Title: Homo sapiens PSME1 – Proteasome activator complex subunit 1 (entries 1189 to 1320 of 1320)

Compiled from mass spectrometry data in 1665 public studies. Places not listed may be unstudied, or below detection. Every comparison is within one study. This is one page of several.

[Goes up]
- neural progenitor cells differentiated from human induced pluripotent stem cells vs human induced pluripotent stem cells; neural progenitor cells vs pluripotent stem cells: 1.8× (n=6)
- human PANC-1 pancreatic cancer cells; RMC-7977 (168 h) vs DMSO: 1.8× (n=3)
- pancreatic cells differentiated in vitro from human embryonic stem cell line HUES8; day 59 duct-like organoids vs day 13 pancreatic progenitors: 1.5× (n=3)
- human PaTu-8902 pancreatic cancer cells; 5 uM brequinar (7 days) vs DMSO: 1.4× (n=3)
- human ReNcell neural stem cells differentiated into neurons; day 8 vs day 0 of neuronal induction, 2D culture: 1.3× (n=2)
- human ReNcell neural stem cells differentiated into neurons; day 18 vs day 0 of neuronal induction, 2D culture: 1.3× (n=2)
- human RPE1 cells arrested in G1 with palbociclib; palbociclib alone (enlarged) vs palbociclib plus Torin1 for 6 days: 1.4× (n=3)
- human RPE1 cells arrested in G1 with palbociclib; enlarged cells vs contact-inhibited cells, both in palbociclib for 6 days: 1.3× (n=3)
- whole saliva of adults aged 55-64 years; periodontitis vs periodontally healthy: 1.7× (n=15)
- in vitro differentiated human SGBS adipocytes; 10 µM TBBPA vs DMSO (8 days): 1.7× (n=4)
- in vitro differentiated human SGBS adipocytes; 10 µM TCBPA vs DMSO (8 days): 1.5× (n=4)
- human SH-SY5Y neuroblastoma cells; differentiation for 10 days vs undifferentiated, wild type: 2.3× (n=3)
- human SK-HEP-1 hepatocellular carcinoma cells; 3D culture vs 2D culture: 1.5× (n=4)
- skin biopsies of human volunteers and psoriasis patients; psoriatic lesional skin vs healthy skin: 1.9× (n=5)
- human SNU-C5 colorectal cancer cells; IFNγ priming vs no priming, both infected with EPEC-0 for 2 h: 1.8× (n=2)
- human SNU-C5 colorectal cancer cells; IFNγ priming vs no priming, both infected with EPEC-1 for 2 h: 1.8× (n=2)
- postoperative abdominal drain fluid from patients after pancreatic surgery; postoperative leakage vs no leakage, day 1 after surgery: 1.7× (n=14)
- postoperative abdominal drain fluid from patients after pancreatic surgery; postoperative leakage vs no leakage, day 3 after surgery: 1.7× (n=14)
- human SW620 colorectal adenocarcinoma cells vs human SW480 colorectal adenocarcinoma cells; SW620 vs SW480 cells: 1.6× (n=3)
- laser-microdissected grey matter of temporal cortex from human post-mortem brain; semantic dementia vs non-demented controls: 2× (n=22)
- post-mortem middle temporal lobe grey matter from human donors; early-onset Alzheimer's disease vs age-matched cognitively unimpaired younger controls: 1.9× (n=11)
- formalin-fixed paraffin-embedded testis biopsies from men with azoospermia; hypospermatogenesis vs obstructive azoospermia with normal spermatogenesis: 2.7× (n=9)
- formalin-fixed paraffin-embedded testis biopsies from men with azoospermia; Sertoli cell only syndrome vs obstructive azoospermia with normal spermatogenesis: 3.1× (n=9)
- serum-free conditioned medium from PMA-differentiated human THP-1 macrophages; M1 polarisation (IFN-γ and LPS) vs unpolarised M0: 1.6× (n=3)
- trophoblast organoids derived from human trophoblast stem cells; BAP1 overexpression vs control: 1.8× (n=3)
- tumour interstitial fluid from human skin tumour biopsies; squamous cell carcinoma vs basal cell carcinoma: 1.7× (n=7)
- extracellular vesicles from human U266 multiple myeloma cells vs extracellular vesicles from human MM.1s multiple myeloma cells; U266 EVs vs MM.1s EVs: 2.2× (n=3)
- human U-2 OS osteosarcoma cells; IFN-γ (24 h) vs untreated control at 24 h: 2× (n=3)

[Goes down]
- human A1847 ovarian cancer cells; thalidomide-degrader-resistant vs parental: 2.1× (n=4)
- extracellular vesicles isolated from human amniotic fluid; term vs second trimester gestation: 2.3× (n=6)
- human bone marrow-derived mesenchymal stromal cells expanded in culture; adipogenic differentiation (14 days) vs undifferentiated: 2.7× (n=5)
- cortical neurons differentiated from human induced pluripotent stem cells vs neural progenitor cells differentiated from human induced pluripotent stem cells; neurons vs neural progenitor cells: 2.9× (n=6)
- human neocortex-derived neuroepithelial stem cell cultures; 60 days of differentiation vs undifferentiated stem cells: 1.9× (n=3)
- human neocortex-derived neuroepithelial stem cell cultures; 90 days of differentiation vs undifferentiated stem cells: 1.9× (n=3)
- culture medium of human HaCaT keratinocytes; V8 protease (24 h) vs vehicle control: 5.4× (n=5)
- human HCT116 colorectal cancer cells; BRG1 knockout after 8 months vs early time point: 1.4× (n=2)
- AIFM1 complex size-exclusion fractions (100-200 kDa) of lysates from human HEK293T cells; AIFM1 knockout vs wild type: quantified only in Wild type (n=4)
- FBXO31-knockout human HEK293T cells carrying Shield-1-inducible DD-FLAG-FBXO31; FBXO31 D334N vs wild-type FBXO31, both induced with Shield-1 for 12 h: 1.3× (n=3)
- human HEK293T cells; MG132 vs DMSO in complete medium: 1.5× (n=4)
- human HEK293T cells; MG132 vs DMSO in cysteine-free medium: 1.5× (n=4)
- immature hepatocytes (day 16 of differentiation) derived from human embryonic stem cells; HNF4A DNA-binding domain deletion vs wild type, at day 16: 1.6× (n=4)
- human Huh7 hepatoma cells; MERS-CoV infection (24 h) vs mock: 1.5× (n=3)
- human hiPSC-derived Ngn2-induced neurons vs human hiPSCs; Ngn2-induced neurons (18 days) vs hiPSCs: 2× (n=2)
- human iPSC-derived NGN2-induced glutamatergic neurons; differentiation time point 10 vs time point 1: 2.6× (n=2)
- H9 human embryonic stem cells differentiating into induced neurons by NGN2 induction; day 1 vs day 0 of neuronal differentiation: 1.4× (n=2)
- human induced pluripotent stem cells 201B7 vs human dermal fibroblasts HDF1388 in culture; iPSC 201B7 vs parental dermal fibroblasts: 3.8× (n=3)
- human NGN3-inducible iPSC-derived neurons (NGN3m line) differentiated in culture; day 5 vs day 0 of doxycycline-induced NGN3 differentiation: 1.7× (n=3)
- human Ff-I01 iPSCs differentiated into hepatocyte-like cells in 2D culture; day 4 of differentiation vs day 0 iPSCs: 1.6× (n=2)
- human Ff-I01 iPSCs differentiated into hepatocyte-like cells in 2D culture; day 7 of differentiation vs day 0 iPSCs: 3.2× (n=3)
- human Ff-I01 iPSCs differentiated into hepatocyte-like cells in 2D culture; day 9 of differentiation vs day 0 iPSCs: 2× (n=3)
- human Ff-I01 iPSCs differentiated into hepatocyte-like cells in 2D culture; day 11 of differentiation vs day 0 iPSCs: 2.2× (n=3); this study has 2 more such comparisons
- human Jurkat T cells; activation for 18 h vs unstimulated: 1.5× (n=3)
- immune cell-depleted cell pellets (tumor, hepatocyte and stromal cells) from liver tissue of patients with hepatocellular carcinoma; hepatocellular carcinoma tumor vs adjacent non-tumorous liver: 1.5× (n=29)
- RIPA-soluble protein fraction of human liver tissue; severe alcohol-related hepatitis vs healthy liver: 1.9× (n=11)
- RIPA-soluble protein fraction of human liver tissue; alcohol-related cirrhosis vs healthy liver: 1.7× (n=11)
- human LNCaP prostate cancer cells vs human RWPE-1 benign prostate epithelial cells; LNCaP prostate cancer cells vs benign RWPE-1 cells, both in MEM: 1.6× (n=3)
- primary non-small cell lung tumours from patients; squamous cell carcinoma vs adenocarcinoma: 1.6× (n=24)
- monocyte-derived myeloid cells from healthy human blood donors vs monocytes from healthy human blood donors; M2 macrophages vs monocytes: 1.7× (n=3)
- human macrophages cultured on type I collagen; M2a vs M1 polarization, both in 2D culture: 2× (n=2)
- human MCF7 breast cancer cells; long-term estrogen-deprived (LTED) vs parental, both serum-starved and unstimulated: 1.6× (n=3)
- human MCF7 breast cancer cells; long-term estrogen-deprived (LTED) cells in their own estrogen-free medium vs parental cells in normal medium: 1.5× (n=3)
- human MCF7 breast cancer cells; long-term estrogen deprivation vs parental regular medium: 1.6× (n=3)
- erythrocyte membrane vesicles extruded from ghosts of human donor erythrocytes; blood frozen at -80 °C for 21 days vs fresh, extruded vesicles: 120× (n=3)
- human ReNcell neural stem cells differentiated into neurons; day 18 vs day 0 of neuronal induction, 3D culture: 1.6× (n=2)
- skin tape strips from adults with moderate-to-severe atopic dermatitis, abrocitinib arm; abrocitinib 4 weeks vs before treatment, lesional skin: 2× (n=11)
- formalin-fixed paraffin-embedded soft tissue sarcoma tumours from patients; synovial sarcoma vs undifferentiated pleomorphic sarcoma: 1.7× (n=8)
- human pluripotent stem cells differentiating into cerebral organoids; 4 days vs 0 min of differentiation: 1.5× (n=4)
- human SU-DHL-6 diffuse large B cell lymphoma cells; DOT1L inhibitor plus EZH2 inhibitor vs DMSO: 1.6× (n=4)
- in vitro stimulated primary human T cells; chronic vs acute stimulation at day 8: 1.6× (n=3)
- intact dorsal forebrain-enriched telencephalic organoids grown from human H9 embryonic stem cells; day 90 vs day 60: 1.4× (n=3)
- human wild-type THP-1 cells; PMA (24 h) vs untreated: 1.8× (n=4)

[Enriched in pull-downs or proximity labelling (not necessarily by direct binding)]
- immunoprecipitates from DSP-crosslinked human HCT116 cells; anti-Protrudin immunoprecipitation vs no-antibody control: 2.3× (n=3)
- streptavidin pull-downs of biotinylated nuclear proteins from human HCT116 cells; RBM42-APEX2 pull-down vs parental control without APEX2, untreated: quantified only in RBM42-APEX2 untreated (n=3)
- streptavidin pull-downs of biotinylated nuclear proteins from human HCT116 cells; RBM42-APEX2 pull-down vs parental control without APEX2, both etoposide-treated: quantified only in RBM42-APEX2 etoposide (n=3)
- streptavidin pull-downs from human HCT116 cells; PSMB4-tagged pull-down vs untagged wild-type control, not crosslinked: quantified only in PSMB4 tag (n=3)
- streptavidin pull-downs from human HCT116 cells; RPN11-tag pull-down vs untagged wild-type control, both crosslinked: 20× (n=2)
- streptavidin pull-downs from human HCT116 cells; RPN11-biotin pull-down vs untagged wild-type control, not crosslinked: 7.1× (n=2)
- streptavidin pull-downs from human HCT116 cells; RPN1-biotin pull-down vs untagged wild-type control, not cross-linked: 5.3× (n=2)
- streptavidin pull-downs from in situ SDA-photo-crosslinked human HCT116 cells; biotin-tagged PSMB4 pull-down vs untagged wild-type control, both crosslinked: 49× (n=3)
- streptavidin pull-downs of biotinylated proteins from human HEK293 (Flp-In T-REx) cells expressing PSMA4-miniTurbo vs streptavidin pull-downs of biotinylated proteins from human HEK293 (Flp-In T-REx) cells expressing miniTurbo alone; PSMA4-miniTurbo pull-down vs miniTurbo-only control pull-down, both untreated: 2.1× (n=4)
- streptavidin pull-downs from human HEK293T (Flp-In T-REx 293) cells with tetracycline-induced expression of the biotin ligase BirA*, grown with biotin; PSMA4-BirA* pull-down vs BirA* alone: 2.9× (n=4)
- click chemistry streptavidin pull-downs (hydroxylamine eluted) from human HEK293T cells; alk-16 labelling vs DMSO, both hydroxylamine eluted: quantified only in alk-16 (n=3)
- streptavidin pull-downs of biotinylated AviTag-ubiquitin from human HEK293T cells co-expressing HA-BirA fusions; BirA-TRIM2 wild type vs BirA alone, both with proteasome inhibitor: 2× (n=4)
- anti-HA pull-downs from human HepG2-NTCP cells transfected with empty vector or HA-tagged hepatitis B virus core protein; HBc-HA pull-down vs empty vector control pull-down: 26× (n=3)
- WEL028 probe streptavidin pull-downs from human HL-60 cells differentiated towards macrophages with PMA (16 nM, 48 h); WEL028 (1 µM, 48 h) probe pull-down vs DMSO vehicle, FES S700C knock-in: quantified only in S700C WEL028 (n=3)
- anti-FLAG pull-downs from human MDA-MB-231 cells; Flag-UBL3 pull-down vs Flag empty vector: 6.8× (n=3)
- anti-FLAG pull-downs from human MDA-MB-231 cells; Flag-UBL3 pull-down vs Flag-UBL3 C113/114A mutant pull-down: 4.9× (n=3)
- pull-downs from a mixed lysate of human Jurkat, MCF-7, MV4-11 and SK-N-BE2 cells; DDR1 pY484 phosphopeptide pull-down vs blocked beads: 2.3× (n=14, technical repeats)
- streptavidin pull-downs from a human pancreatic cell line (KP4, Suit-2 or h6c7) expressing BirA* constructs; BirA*-KRasG12V pull-down vs BirA* alone, cells on plastic dishes: 6.9× (n=3)
- KMT2A-rearranged B-cell precursor acute lymphoblastic leukemia patient-derived xenograft cells isolated from spleens of NSG mice; surface biotinylation pull-down vs non-biotinylated control: quantified only in Biotinylated (n=11)
- anti-FLAG pull-downs from human SW620 colon cancer cells; Flag-Tet2CD pull-down vs empty vector pull-down: quantified only in SW620 Tet2CD (n=3, technical repeats)

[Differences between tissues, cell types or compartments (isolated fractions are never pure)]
- Homo sapiens; embryonal carcinoma cells vs foreskin fibroblasts: 3.3× lower (n=3)
- Homo sapiens; primary adipocytes vs stromal vascular fraction: 2.4× lower (n=7)
- guanidine-HCl extracts of thoracic aortic aneurysm tissue from patients; anion exchange late peak vs protein extract: 21× lower (n=4)
- guanidine-HCl extracts of thoracic aortic aneurysm tissue from patients; heparin cation exchange peak vs protein extract: 5.9× lower (n=4)
- extracellular vesicles isolated by density gradient from postmortem brain tissue of individuals with Alzheimer's disease; density fraction 8 vs fraction 1: 2.5× lower (n=5)
- washed milk fat globules from human breast milk; milk fat globule membrane fraction vs intact milk fat globules: 2.7× lower (n=12)
- Homo sapiens CD4+ T cells; nucleus vs cytosol, resting cells: 5.4× lower (n=3)
- Homo sapiens CD4+ T cells; membrane/organelle fraction vs cytosol, resting cells: 3× lower (n=3)
- microdissected layers of human developing neocortex; cortical plate vs ventricular zone: 3× lower (n=4, technical repeats)
- Homo sapiens cultured cells; nucleus vs cytoplasm in mock-infected cells: 22× lower (n=4)
- conditioned medium of human DiFi colorectal cancer cells; supermeres vs extracellular vesicle pellet, 2D culture: 9.2× higher (n=3)
- conditioned medium of human DiFi colorectal cancer cells; supermeres vs extracellular vesicle pellet, 3D culture: 2.3× higher (n=3)
- Homo sapiens; fibroblasts vs iPSCs: 3.1× higher (n=3)
- Homo sapiens; foreskin fibroblasts vs H9 embryonic stem cells: 2× higher (n=3)
- Homo sapiens; foreskin fibroblasts vs HS980 embryonic stem cells: 2.1× higher (n=3)
- Homo sapiens foreskin fibroblasts; nuclear vs cytoplasmic fraction, mock-infected: 7.3× lower (n=3)
- Homo sapiens HEK293F cells; nuclear fraction vs cytoplasmic fraction: 4.5× lower (n=4)
- Homo sapiens; hepatic stellate cells vs hepatocytes: 2.4× lower (n=3)
- Homo sapiens; HepG2 cells vs PH5CH hepatocytes: 2.2× higher (n=3)
- Homo sapiens; HT-29 cells vs iPSCs: 2.6× higher (n=3)
- Homo sapiens; Huh-7 Lunet hepatoma cells vs HEK293 cells: 1.8× higher (n=4)
- Homo sapiens; hiPS cells vs HEK293 cells, both carrying inducible KRAB-dCas9: 2.4× higher (n=3)
- Homo sapiens; MCF-7 vs HEK293 cells: 4.9× higher (n=3)
- extracellular vesicles from human MDA-MB-231 breast cancer cells; MoVes vs small EVs: 1.8× higher (n=3)
- Homo sapiens; monocytes vs CD8+ T cells: 1.5× lower (n=4)
- human neural stem cells; nucleus vs whole cell input: 4.6× lower (n=4)
- human neural stem cells; nucleus vs cytosol: 5.2× lower (n=4)
- Homo sapiens; hSYN1::dTomato+ neurons vs SOX2::EGFP+ progenitors at day 60: 1.7× lower (n=3)
- Homo sapiens; hSYN1::dTomato+ neurons vs SOX2::EGFP+ progenitors at day 90: 1.7× lower (n=3)
- Homo sapiens; hSYN1::dTomato+ neurons vs SOX2::EGFP+ progenitors at day 120: 1.4× lower (n=3)
- Homo sapiens; PC3 vs 22RV1 cells, both vehicle controls in full medium: 2× lower (n=2)
- Homo sapiens; RKO cells vs iPSCs: 4× higher (n=3)
- Homo sapiens; SCC-25 cells vs HSC-6 cells: 2.3× higher (n=3)
- Homo sapiens; skull vs pelvis: 1.6× lower (n=15)
- human SW620 colorectal cancer cells; small extracellular vesicles vs cell lysate: 1.6× lower (n=3)
- Homo sapiens; fibroblast-like synoviocytes vs mesenchymal stromal cells: 1.7× higher (n=5)
- Homo sapiens trophectoderm stem cells; extruded nanovesicles vs whole cell lysate: 97× lower (n=5)
- Homo sapiens; whole adipose tissue vs stromal vascular fraction: 1.5× lower (n=7)

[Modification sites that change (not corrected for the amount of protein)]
- K190 acetylation (Q06323): human HAP1 cells; HDAC3 knockout with catalytically inactive HDAC3 vs wild type: 1.4× lower (n=3)
- K83 acetylation (Q06323): human HAP1 cells; HDAC3 knockout with catalytically inactive HDAC3 vs wild type: 2× lower (n=3)
- S31 phosphorylation (Q06323): human HepG2 cells; 10% serum (10 min) vs untreated: 24× lower (n=4)